== Ccin, Calicin, Rattus norvegicus ==

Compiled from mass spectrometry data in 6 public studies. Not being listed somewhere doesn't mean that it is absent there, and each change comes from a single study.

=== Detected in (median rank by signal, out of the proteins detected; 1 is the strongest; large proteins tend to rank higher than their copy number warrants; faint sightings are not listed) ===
* spermatids: no. 630 of 4200 (1 study)
* spermatocytes: no. 780 of 4300 (1 study)
* testis: no. 1700 of 3000 (4 studies, 1100 to 2000)

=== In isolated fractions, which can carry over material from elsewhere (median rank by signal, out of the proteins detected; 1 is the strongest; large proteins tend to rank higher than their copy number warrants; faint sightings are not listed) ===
* spermatids, manchette: no. 77 of 1700 (1 study)

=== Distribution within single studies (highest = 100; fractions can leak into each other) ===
* testis 100

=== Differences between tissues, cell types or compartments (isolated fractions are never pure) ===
* testis vs liver, both fresh frozen [Rattus norvegicus]: quantified only in testis frozen (n=4)
* testis vs kidney [Rattus norvegicus]: quantified only in testis (n=4)